# Cavia porcellus PHYH – Uncharacterized protein

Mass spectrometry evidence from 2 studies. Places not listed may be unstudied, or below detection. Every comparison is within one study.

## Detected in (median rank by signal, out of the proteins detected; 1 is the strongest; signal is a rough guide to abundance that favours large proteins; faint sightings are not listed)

sclera: #2300 of 6100 (1 study)
choroid: #2500 of 6700 (1 study)
retina: #3300 of 6600 (1 study)

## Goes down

left ventricle free wall of guinea pig hearts; aortic constriction plus isoproterenol heart failure vs sham control: 1.4x (n=4)